Title: Cricetulus griseus DHFR, Dihydrofolate reductase

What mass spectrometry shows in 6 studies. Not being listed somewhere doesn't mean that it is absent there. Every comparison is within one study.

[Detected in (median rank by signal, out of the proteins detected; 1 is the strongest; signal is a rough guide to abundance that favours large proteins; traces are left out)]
  CHO-K1 cells — no. 630 of 3700 (4 studies, 500 to 990)
  V79 cells — no. 850 of 2200 (1 study)
  CHO-K1GS cells — no. 2400 of 4700 (1 study)

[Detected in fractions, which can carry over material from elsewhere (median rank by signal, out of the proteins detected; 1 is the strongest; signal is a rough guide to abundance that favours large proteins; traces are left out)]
  CHO cells, subcellular fractions pooled — no. 52 of 4600 (1 study)

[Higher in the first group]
  stationary phase (168 h) vs exponential growth phase (96 h), in non-antibody-producing CHO-K1GS cells grown in shake-flask culture: 1.5× (n=4)